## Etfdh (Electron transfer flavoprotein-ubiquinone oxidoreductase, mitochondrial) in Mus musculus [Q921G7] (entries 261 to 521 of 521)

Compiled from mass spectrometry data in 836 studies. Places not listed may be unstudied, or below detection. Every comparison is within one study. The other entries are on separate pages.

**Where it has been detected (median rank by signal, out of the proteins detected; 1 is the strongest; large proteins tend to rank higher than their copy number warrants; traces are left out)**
• Th2 cells; no. 2200 of 7200 (2 studies, 2000 to 2400)
• AML cells; no. 2000 of 5600 (1 study)
• full-grown oocytes; no. 1600 of 3800 (2 studies, 1400 to 1900)
• E0771 cells; no. 2100 of 6000 (1 study)
• immortalized macrophages; no. 1600 of 3400 (2 studies, 1000 to 2200)
• J774A.1 cells; no. 2100 of 5900 (1 study)
• pancreatic epithelial cells; no. 2000 of 5400 (1 study)
• immortalized bone marrow-derived macrophages; no. 1900 of 4400 (5 studies, 1300 to 2600)
• MEF cells; no. 2000 of 5100 (1 study)
• 8-cell embryo; no. 1700 of 3900 (2 studies, 1300 to 2200)
• activated splenocytes; no. 2000 of 5000 (1 study)
• NCU10K cells; no. 1700 of 3600 (1 study)
• AML12 cells; no. 1800 of 4100 (3 studies, 1300 to 2000)
• RIL-175 cells; no. 1300 of 1900 (1 study)
• oocytes; no. 2000 of 4700 (2 studies, 1900 to 2100)
• TtT/GF cells; no. 1300 of 2000 (1 study)
• small cell lung cancer cells; no. 2200 of 5700 (1 study)
• blastocyst; no. 2000 of 4400 (3 studies, 2000 to 2400)
• bone marrow neutrophils; no. 1900 of 4000 (3 studies, 1700 to 2300)
• Hoxb8-FL cells; no. 1500 of 2600 (1 study)
• NIH-3T3 cells; no. 2100 of 4900 (7 studies, 1300 to 2600)
• lens; no. 1700 of 3100 (2 studies, 1500 to 1900)
• 3T3-L1 adipocytes; no. 1700 of 3000 (1 study)
• cecal submucosal edema; no. 1400 of 2100 (1 study)
• embryonic cerebral cortex; no. 2400 of 6200 (2 studies, 1900 to 2900)
• granulosa cells; no. 1700 of 3200 (1 study)
• Ba/F3 cells; no. 2300 of 5300 (2 studies, 1800 to 2700)
• LM3 cells; no. 2400 of 5800 (1 study)
• cytotoxic T cells; no. 2500 of 6600 (5 studies, 1800 to 2700)
• pancreatic cancer organoids; no. 2200 of 5100 (1 study)
• CGR8 cells; no. 2500 of 6000 (1 study)
• BV-2 cells; no. 2500 of 6200 (3 studies, 2300 to 3200)
• somites; no. 2800 of 7500 (1 study)
• anterior presomitic mesoderm; no. 2800 of 7500 (1 study)
• posterior presomitic mesoderm; no. 2800 of 7400 (1 study)
• round spermatids; no. 2600 of 6100 (2 studies, 2200 to 3000)
• synovial fluid cells; no. 1900 of 3100 (1 study)
• cortical neurons (Mus musculus with West Nile virus); no. 2400 of 4800 (1 study)
• CLU177 cells; no. 2300 of 4100 (1 study)
• embryo; no. 2600 of 5400 (2 studies, 2300 to 2900)
• Pfa1 cells; no. 2300 of 4100 (1 study)
• blood myeloid cells; no. 2900 of 6000 (1 study)
• Hepa 1-6 cells; no. 3400 of 7800 (1 study)
• embryonic stem cells; no. 3000 of 5900 (14 studies, middle half 2800 to 3500)
• Hoxb8-derived neutrophils; no. 2600 of 3900 (1 study)
• T-cell blasts; no. 2700 of 4100 (1 study)
• cancer-associated fibroblasts; no. 3200 of 5500 (1 study)
• head; no. 3200 of 5800 (1 study)
• BMA3.1A7 cells; no. 3200 of 5500 (1 study)
• pluripotent stem cells; no. 3800 of 7000 (1 study)
• Hoxb8 progenitor cells; no. 3100 of 4800 (1 study)
• gastruloids; no. 3800 of 5500 (1 study)

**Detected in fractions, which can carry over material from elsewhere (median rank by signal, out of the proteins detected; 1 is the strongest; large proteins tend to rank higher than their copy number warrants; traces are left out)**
• heart left ventricle, soluble fraction; no. 28 of 3800 (1 study)
• heart, integral membranes; no. 23 of 1100 (1 study)
• brown adipose tissue, mitochondria; no. 31 of 1100 (7 studies, 14 to 43)
• heart, membranes; no. 62 of 3800 (2 studies, 52 to 72)
• brown adipocytes, mitochondria; no. 69 of 3200 (1 study)
• kidney, integral membranes; no. 51 of 1700 (1 study)
• liver, mitochondria; no. 51 of 1600 (9 studies, middle half 45 to 100)
• heart, mitochondria; no. 40 of 890 (16 studies, middle half 35 to 58)
• liver, cytoplasm; no. 170 of 6600 (1 study)
• kidney, extracted fraction; no. 99 of 2300 (1 study)
• skeletal muscle, integral membranes; no. 70 of 1100 (1 study)
• kidney, mitochondria; no. 74 of 1100 (2 studies, 70 to 77)
• kidney tubular epithelial cells, mitochondria; no. 82 of 1400 (1 study)
• hippocampus, autophagic vesicles; no. 110 of 1800 (1 study)
• heart, decellularized extracellular matrix; no. 140 of 2600 (1 study)
• lung, integral membranes; no. 140 of 2200 (1 study)
• urinary bladder, integral membranes; no. 130 of 1800 (1 study)
• liver, membranes; no. 190 of 3500 (1 study)
• skeletal muscle, mitochondria; no. 88 of 680 (2 studies, 80 to 96)
• gastrocnemius muscle, soluble fraction; no. 260 of 4300 (1 study)
• liver, nuclear extract; no. 320 of 6500 (1 study)
• primary hepatocytes, insoluble fraction; no. 200 of 2200 (1 study)
• striatum, synaptic mitochondria; no. 140 of 1000 (1 study)
• brain, mitochondria; no. 220 of 2400 (3 studies, 130 to 390)
• intestine, integral membranes; no. 210 of 1900 (1 study)
• intestinal organoids, mitochondria; no. 250 of 2700 (1 study)
• spleen, integral membranes; no. 250 of 2200 (1 study)
• prefrontal cortex, synaptic membranes; no. 310 of 3100 (1 study)
• bone marrow, membranes; no. 540 of 8500 (1 study)
• forebrain, integral membranes; no. 260 of 1900 (1 study)
• GT1-7 cells, light organelle pellet; no. 360 of 3500 (1 study)
• GT1-7 cells, mitochondria; no. 370 of 3400 (1 study)
• brain microvessels, microvascular fragments; no. 660 of 9100 (1 study)
• skeletal muscle, myofibrillar fraction; no. 240 of 1100 (1 study)
• mesothelial cells, membranes; no. 560 of 6000 (1 study)
• cerebral cortex, synaptoneurosomes; no. 540 of 5500 (2 studies, 370 to 710)
• striatum, synaptic membranes; no. 390 of 2700 (2 studies, 370 to 420)
• small intestinal epithelial cells, membranes; no. 640 of 6400 (1 study)
• brain, membranes; no. 510 of 3900 (3 studies, 420 to 670)
• primary myoblasts, cytoplasm; no. 510 of 3800 (1 study)
• skeletal muscle, soluble fraction; no. 460 of 3100 (1 study)
• striatum, synaptosomes; no. 760 of 7800 (1 study)
• Engelbreth-Holm-Swarm sarcoma, extracellular matrix; no. 360 of 1600 (1 study)
• striatum synaptosomes, synaptosomes; no. 480 of 2500 (1 study)
• adipocytes, extracellular vesicles; no. 400 of 1800 (1 study)
• hippocampus, P2 membrane fraction; no. 520 of 2900 (1 study)
• hippocampus, synaptosomes; no. 610 of 3900 (6 studies, 460 to 880)
• hippocampus, synaptic membranes; no. 540 of 2900 (1 study)
• testis, 80S ribosomes; no. 370 of 1300 (1 study)
• cerebral cortex, synaptosomes; no. 810 of 6400 (2 studies, 440 to 1200)
• cerebellum, synaptic membranes; no. 570 of 3000 (1 study)
• synaptosomes; no. 500 of 2300 (2 studies, 460 to 540)
• brain, synaptoneurosomes; no. 710 of 4300 (1 study)
• kidney, nuclear extract; no. 930 of 7200 (1 study)
• embryonic fibroblasts, membranes; no. 690 of 3700 (1 study)
• lung, extracellular vesicles; no. 730 of 3600 (1 study)
• inferior colliculus, synaptosome-enriched P2 fraction; no. 860 of 4700 (1 study)
• gonadal white adipocytes, culture medium; no. 1000 of 6900 (1 study)
• retina, membranes; no. 840 of 4200 (1 study)
• hippocampus, FACS-sorted mossy fiber synaptosomes; no. 660 of 2400 (1 study)
• hepatic stellate cells, membranes; no. 830 of 3900 (1 study)
• primary hepatocytes, culture medium; no. 720 of 2900 (1 study)
• pancreas, soluble fraction; no. 860 of 4000 (1 study)
• brain and spinal cord, myelin; no. 1000 of 4400 (1 study)
• brain, synaptic vesicles; no. 910 of 3100 (1 study)
• lung, nuclear extract; no. 1600 of 7400 (1 study)
• cortical neuron soma, soma; no. 1700 of 5800 (1 study)
• C2C12 cells, cytoplasm; no. 2000 of 6900 (1 study)

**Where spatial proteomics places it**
• mitochondrion; cortical neurons, kidney, liver, tibialis anterior muscle, E14TG2a cells, RAW264.7 cells

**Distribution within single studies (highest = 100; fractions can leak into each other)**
• brown adipose tissue mitochondria 100, heart mitochondria 89, liver mitochondria 42, kidney mitochondria 20
• left ventricle 100, right ventricle 88, left atrium 30, right atrium 27
• heart 100, liver 51, kidney 46, skeletal muscle 32, down to spleen 29
• liver 100, kidney 81, brain 33
• kidney 100, lung 35, thymus 5, spleen 3
• skeletal muscle 100, muscle-tendon junction 89, tendon 34
• microglia 100, cultured microglia 79, BV-2 cells 34
• liver 100, kidney 74, brain 23
• heart 100, liver 20, kidney 15, gonadal adipose tissue 13, down to bone marrow 3
• dorsal spinal cord 100, dorsal root ganglion 80, sciatic nerve 79, paw skin 33
• fractions of neural stem cells: whole 100, nucleus 98, cytosol 46
• fractions of 4T1 cells: motile vesicles 100, 2800 g pellet 51, blebbisomes 42, large extracellular vesicles 11, down to small extracellular vesicles 1

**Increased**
• aorta segments of adult male Ldlr-/- mice | angiotensin II infusion vs saline | 2.3-fold (n=48)
• aorta of Ldlr-deficient mice | high-fat diet vs regular chow diet, 6 months | 1.8-fold (n=4)
• mouse Ba/F3 cells expressing FLT3-ITD with the insertion in the juxtamembrane domain | quizartinib (24 h) vs untreated | 1.6-fold (n=4)
• biceps femoris muscle of young mice | voluntary wheel running vs sedentary, male mice at ZT4 | 1.7-fold (n=3)
• biceps femoris muscle of young mice | voluntary wheel running vs sedentary, male mice at ZT16 | 1.5-fold (n=3)
• biceps femoris muscle of young mice | voluntary wheel running vs sedentary, female mice at ZT4 | 1.8-fold (n=3)
• biceps femoris muscle of young mice | voluntary wheel running vs sedentary, female mice at ZT16 | 1.7-fold (n=3)
• single pre-implantation mouse embryos | mTOR inhibitor (5 days) vs normal E4.5 | 1.9-fold (n=4)
• brain of C57BL/6J mice | 4 weeks vs 1 week of age | 2.1-fold (n=9)
• brown adipose tissue of mice | 12 weeks high-fat diet vs chow diet, in wild type | 2.2-fold (n=4)
• cultured mouse cells with wild-type ZNG1 | Beng50 vs untreated, wild-type cells | 2.1-fold (n=4)
• mouse embryonic fibroblasts and early iPSC colonies during reprogramming with Yamanaka factors | CYLD-deficient vs wild-type, day 3 of reprogramming | 1.6-fold (n=3)
• hippocampus of adult male C57BL/6 mice | chronic restraint stress vs no stress, both on Western diet | 1.7-fold (n=8)
• mini-gut organoids grown from mouse Lgr5+ intestinal stem cells in Matrigel | differentiated enterocyte-like state (Wnt inhibition with IWP-2) vs crypt-like state (Wnt stimulation with CHIR99021) | 2.3-fold (n=3)
• mini-gut organoids grown in Matrigel from mouse Lgr5+ intestinal stem cells | differentiated (Wnt inhibition, IWP-2) vs crypt-like (Wnt stimulation, CHIR99021) | 2.3-fold (n=3)
• kidney of C57BL/6J mice | 4 weeks vs 1 week of age | 2.6-fold (n=10)
• liver tissue of adult male C57BL/6N mice on a chow diet | IMT vs vehicle, both on a chow diet | 1.5-fold (n=3)
• liver tissue of adult male C57BL/6N mice on a high-fat diet | IMT vs vehicle, both on a high-fat diet | 1.5-fold (n=3)
• ultrapure mitochondria isolated from liver of adult male C57BL/6N mice on a chow diet | IMT vs vehicle, both on a chow diet | 1.6-fold (n=3)
• ultrapure mitochondria isolated from liver of adult male C57BL/6N mice on a high-fat diet | IMT vs vehicle, both on a high-fat diet | 1.8-fold (n=3)
• liver of female Lal-/- (lysosomal acid lipase-deficient) mice | lanifibranor (30 mg/kg, 21 days) vs vehicle | 2.4-fold (n=4)
• cytoplasmic fraction of livers from 3-month-old C57BL/6 mice | p62 T352A knock-in vs p62 wild type, both with hepatocyte Atg7 knockout | 1.8-fold
• allograft tumors of mouse melanoma cells grown in C57BL/6 mice | Ndufs4 knockout vs non-targeting control | 1.4-fold (n=4)
• oocyte-like cells (mini-oocytes) induced in culture from mouse embryonic stem cells vs fully grown oocytes collected from ovaries of mice | 4F mini-oocytes (day 21) vs in vivo fully grown oocytes | 2.9-fold (n=3)
• oocyte-like cells (mini-oocytes) induced in culture from mouse embryonic stem cells vs fully grown oocytes collected from ovaries of mice | 8F mini-oocytes (day 21) vs in vivo fully grown oocytes | 3.2-fold (n=3)
• primary hepatocytes isolated from liver of adult male C57BL/6NTac mice and 2D-cultured vs liver of adult male C57BL/6NTac mice | 24 h 2D culture of primary hepatocytes vs whole liver | 3.6-fold (n=8)
• quadriceps muscle of young mice | voluntary wheel running vs sedentary, female mice at ZT16 | 1.6-fold (n=3)
• sorted blood reticulocytes of mice | Ube2h conditional knockout (Vav1-Cre) vs wild type | 1.4-fold (n=3)
• subcutaneous white adipose tissue of male C57BL/6J mice | cold (5 °C) vs thermoneutral (30 °C), 3 weeks | 5.9-fold (n=5)
• testes of adult mice | Mov10l1 conditional knockout vs littermate control | 1.8-fold (n=5)
• testis of six-week-old male C57 mice | NHWD870 (4 mg/kg, 3 weeks) vs untreated | 1.3-fold (n=3)
• triceps muscle of mice | exercise training vs sedentary | 1.8-fold (n=5)
• white adipose tissue of mice | 5% protein vs 20% protein diet, both high-carbohydrate, wild type | 3.4-fold (n=4)

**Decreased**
• 3T3-L1 adipocytes differentiated in culture | Lactobacillus reuteri lysate vs untreated, day 8 of differentiation | 2.1-fold (n=4)
• primary B cells from mouse lymph nodes, activated in culture | LPS + IL-4 stimulation vs naive | 1.7-fold (n=3)
• B cells purified from lymph nodes of adult C57BL/6 mice | anti-CD40 + IL-4 (40 h) vs naive | 1.6-fold (n=3)
• B cells purified from lymph nodes of adult C57BL/6 mice | anti-IgM + anti-CD40 (40 h) vs naive | 1.9-fold (n=3)
• B cells purified from lymph nodes of adult C57BL/6 mice | anti-IgM + anti-CD40 + IL-4 (40 h) vs naive | 1.9-fold (n=3)
• B cells purified from lymph nodes of adult C57BL/6 mice | anti-IgM + IL-4 (40 h) vs naive | 1.8-fold (n=3)
• brain of mice | aged vs postnatal day 25 | 1.8-fold (n=3)
• CD8+ T cells from wild-type mice | CD3/CD28 stimulation for 48 h vs not stimulated, Foxk1 knockout | 2.6-fold (n=4)
• cochleae of male BALB/c mice vs cochleae of adult male BALB/c mice | neonatal vs normal-hearing adult | 2.2-fold (n=3)
• isolated colonic epithelial cells of mice | Citrobacter rodentium infection (14 days) vs uninfected, in epithelial Dhps-deleted mice | 1.6-fold (n=3)
• isolated colonic epithelial cells of mice | epithelial Dhps deletion vs floxed control, both infected with Citrobacter rodentium | 1.6-fold (n=3)
• EpCAM+ colonic epithelial cells sorted from distal colon of C57BL/6 mice | wild-type C. rodentium-attached cells (6 dpi) vs uninfected | 2.1-fold (n=3)
• EpCAM+ colonic epithelial cells sorted from distal colon of C57BL/6 mice | CRM12 C. rodentium-attached cells (6 dpi) vs uninfected | 1.7-fold (n=3)
• in vitro activated cytotoxic T lymphocytes from mouse, maintained in IL-2 | Usp30 knockout vs wild type, IL-2 maintained | 4.5-fold (n=4)
• in vitro activated cytotoxic T lymphocytes from mouse, maintained in IL-2 | Usp30 knockout vs wild type, both restimulated with anti-CD3 for 4.5 h | 3.1-fold (n=4)
• in vitro activated cytotoxic T lymphocytes from mouse, maintained in IL-2 | Usp30 knockout vs wild type, both restimulated with anti-CD3 for 4.5 h plus cycloheximide | 4.3-fold (n=4)
• mouse embryonic stem cells (E14TG2a) differentiated towards epiblast-like cells | 48 h of epiblast-like cell induction vs untreated | 2.1-fold (n=4)
• mouse embryonic stem cells (E14TG2a) differentiated towards epiblast-like cells | 72 h of epiblast-like cell induction vs untreated | 2.1-fold (n=4)
• mouse E14Tg2a embryonic stem cells | serum/LIF steady state vs 2iL ground state | 1.5-fold (n=3)
• epiblast-like cells differentiated for 48 h from mouse J1 embryonic stem cells vs naive mouse J1 embryonic stem cells cultured in 2i/LIF | epiblast-like cells (48 h differentiation) vs naive embryonic stem cells, both wild type | 2.7-fold (n=3)
• epididymal visceral white adipose tissue of mice | 8 weeks high-fat diet vs 8 weeks regular chow | 3.4-fold (n=5)
• epididymal visceral white adipose tissue of mice | 4 weeks high-fat diet then 4 weeks chow vs 8 weeks regular chow | 2.4-fold (n=5)
• medium conditioned for 24 h by gonadal white adipose tissue adipocytes from high-fat-diet-fed mice | medium from Atg7 knockout adipocytes vs medium from wild type adipocytes, both on high-fat diet | 1.9-fold (n=4)
• heart tissue of mice | heterozygous Chchd10 mutant knock-in vs wild type | 3.3-fold (n=4)
• heart of young mice | cardiac-specific Cox10 knockout vs wild type | 1.5-fold (n=5)
• Percoll-purified mitochondria from hearts of mice | Mterf4 knockout vs control | 2.1-fold (n=4)
• Percoll-purified mitochondria from hearts of mice | Lrpprc knockout vs control | 2.1-fold (n=3)
• heart tissue of mice | Barth syndrome model vs wild type, both given solvent | 2.3-fold (n=3)
• hearts of mice | AAV wild-type Rbm20 vs PBS, in wild-type mice | 1.5-fold (n=4)
• hearts of mice | Rbm20-R636Q homozygous (DCM) vs wild type, both given PBS | 1.5-fold (n=4)
• NP-40 soluble fraction of left ventricles of 14-17 week old mice | Rbm20 P635L knock-in vs wild type | 2.1-fold (n=6)
• NP-40 soluble fraction of left ventricles of 14-17 week old mice | Rbm20 R636Q knock-in vs wild type | 2.5-fold (n=6)
• immortalized adult-derived mouse microglial (IMG) cells | LPS (24 h) vs untreated, in wild type cells | 2-fold (n=3)
• immortalized adult-derived mouse microglial (IMG) cells | LPS (24 h) vs untreated, in Kdm5b knockout cells | 1.9-fold (n=3)
• immortalized bone-marrow-derived macrophages from mice | Pam3CSK4 (100 ng/mL, 6 h) vs untreated | 3.7-fold (n=3)
• immortalized bone-marrow-derived macrophages from mice | Pam3CSK4 priming then transfected Kdo2-lipid A vs untreated | 2.1-fold (n=3)
• immortalized bone-marrow-derived macrophages from mice | Pam3CSK4 priming then transfected lipid IVa vs untreated | 4.1-fold (n=3)
• immortalized mouse macrophages (wild type) | LPS (6 h) vs untreated | 2.1-fold (n=3)
• immortalized mouse macrophages (wild type) | LPS (24 h) vs untreated | 4.9-fold (n=3)
• immortalized mouse macrophages with CRISPR MARCKS knockout | LPS (6 h) vs untreated, in MARCKS knockout cells | 2.2-fold (n=3)
• immortalized mouse macrophages with CRISPR MARCKS knockout | LPS (24 h) vs untreated, in MARCKS knockout cells | 2.4-fold (n=3)
• intestinal epithelial cells isolated from the colon of mice | wild-type Citrobacter rodentium infection vs uninfected | 1.7-fold (n=2)
• kidney of adult mice | unilateral ureteral obstruction vs sham operation | 3.7-fold (n=5)
• mitochondria isolated from liver of adult C3H/HeJ mice | DEN-induced tumor vs nontumor tissue of DEN-treated mice | 1.9-fold (n=9)
• liver of C57BL/6N-background mice | Apc/Smad4 intestinal cancer cachexia vs wild-type littermates, males | 1.4-fold (n=2)
• liver of BALB/c nude mice | SEKI melanoma xenograft cachexia vs tumour-free controls, females | 1.4-fold (n=2)
• liver of male C57BL/6 mice | CCl4 vs olive oil control | 1.4-fold (n=3)
• liver of LAP-tTA/tetO-MYC mice | MYC-driven hepatocellular carcinoma (MYC on) vs normal liver (MYC off) | 4.9-fold (n=9)
• liver of adult C57BL/6 mice | NRF1 knockout vs control | 1.6-fold (n=12)
• livers of adult female mice after 24 h fasting | hepatocyte Tsc1 knockout with RagA GTP vs wild type | 2.1-fold (n=4)
• cytoplasmic fraction of livers from 3-month-old C57BL/6 mice | hepatocyte-specific Atg7 knockout vs control | 2.1-fold
• mouse macrophages in culture | Neisseria OMVs (50 µg/mL, 24 h) vs PBS | 2.1-fold (n=3)
• cultured primary mouse mast cells | IgE and IL-4 vs untreated | 1.6-fold (n=4)
• naive CD4+ T cells purified from spleens of mice | 24 h activation with anti-CD3/CD28 vs resting, young mice | 2-fold (n=3)
• mouse NIH-3T3 fibroblasts | valinomycin vs vehicle | 1.7-fold (n=3)
• mouse NIH-3T3 fibroblasts | valinomycin with oleic acid vs valinomycin alone | quantified only in Valinomycin (n=3)
• oocytes isolated from mouse ovaries | postnatal day 5 vs day 2 | 1.6-fold (n=6)
• right ventricle of mice | Pkp2 conditional knockout vs control | 1.5-fold (n=5)
• laser-microdissected type I fibers of soleus and tibialis anterior muscle from mice | homozygous R349P desmin knock-in vs wild type, type I fibers | 2.4-fold (n=3)
• laser-microdissected type IIa fibers of soleus and tibialis anterior muscle from mice | homozygous R349P desmin knock-in vs wild type, type IIa fibers | 2.7-fold (n=3)
• superior mesenteric artery of 14-week-old mice | smooth muscle-specific LRP1 knockout vs wild type | 3.2-fold (n=4)

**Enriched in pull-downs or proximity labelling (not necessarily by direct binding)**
• APEX2 proximity-labelling streptavidin pull-downs from mouse C2C12 myoblasts | Twinkle-K320E-APEX2 vs empty vector | quantified only in K320E-APEX2 (n=3)
• streptavidin pull-downs of mitochondrial proximity-labeled proteins from dissociated kidney cells of healthy C57BL/6 mice | photocatalyst CAT-S labeling vs no-catalyst control | 2.9-fold (n=3)
• anti-HA pull-downs from IFN-γ-stimulated mGBP2-knockout mouse embryonic fibroblasts | HA-mGBP2 pull-down vs empty vector pull-down, both infected with Toxoplasma gondii ME49 for 2 h | 3.4-fold (n=5)
• antibody-guided proximity-labeling pull-downs from mouse RAW264.7 macrophage cells | SSBP1 antibody vs PABPC1 antibody | 3.5-fold (n=3)
• streptavidin pull-downs from sternocleidomastoid muscle of biotin-injected mice | neurofascin-155-TurboID proximity labelling vs no-TurboID control | quantified only in Nfasc-TurboID (n=2)

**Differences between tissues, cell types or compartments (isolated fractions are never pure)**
• extracellular vesicles from mouse 4T1 breast cancer cells | MoVes vs small EVs | 110-fold higher (n=3)
• extracellular vesicles from mouse 4T1 breast cancer cells | MoVes vs large EVs | 7.5-fold higher (n=3)
• Mus musculus | brain capillary fraction vs whole brain lysate | 3.3-fold higher (n=4)
• Mus musculus | isolated brain endothelial cells vs full brain tissue | 2.8-fold higher (n=4)
• Mus musculus | GFP-positive interneurons vs GFP-negative cells, both sham | 1.6-fold lower (n=6)
• Mus musculus mitochondria | heart vs skeletal muscle mitochondria, fed | 2.4-fold higher (n=5)
• Mus musculus | heart vs skeletal muscle | 3-fold higher (n=4)
• Mus musculus mitochondria | kidney vs liver | 1.8-fold lower (n=5)
• Mus musculus | kidney vs brain | 2.4-fold higher (n=2)
• Mus musculus | kidney vs brain | 3.2-fold higher (n=2)
• Mus musculus nuclear extract | kidney vs liver, ZT4 | 3.6-fold lower (n=3)
• Mus musculus nuclear extract | kidney vs liver, ZT10 | 1.9-fold lower (n=3)
• Mus musculus | abscess vs cortex, 4 days post infection | 5-fold lower (n=3)
• Mus musculus | abscess vs cortex, 10 days post infection | 19-fold lower (n=2)
• heart tissue of mice | left atrium vs left ventricle | 3.3-fold lower (n=3)
• Mus musculus mitochondria | liver vs heart | 2.1-fold lower (n=5)
• Mus musculus | liver vs brain | 3-fold higher (n=2)
• Mus musculus liver | pericentric heterochromatin vs whole nuclei, liver | quantified only in liver nuclei (n=3)
• Mus musculus | liver vs brain | 4.3-fold higher (n=2)
• Mus musculus | lung vs kidney | 3.4-fold lower (n=3)
• Mus musculus nuclear extract | lung vs liver, ZT7 | 2.6-fold lower (n=3)
• Mus musculus nuclear extract | lung vs liver, ZT10 | 9.7-fold lower (n=3)
• mouse neural stem cells | nucleus vs cytosol | 1.8-fold higher (n=4)
• Mus musculus | pDC vs cDC1 | 1.5-fold higher (n=4)
• Mus musculus | outer nuclear layer vs photoreceptor segments, in control mice | 4.1-fold lower (n=6)
• heart tissue of mice | right atrium vs right ventricle | 3.3-fold lower (n=3)
• Mus musculus | epithelial cell-enriched fraction vs whole jejunum tissue | 1.7-fold higher (n=9)
• soleus muscle of mice, dissected into parts | tendon vs central muscle | 2.9-fold lower (n=4)
• soleus muscle of mice, dissected into parts | tendon vs muscle-tendon junction | 2.6-fold lower (n=4)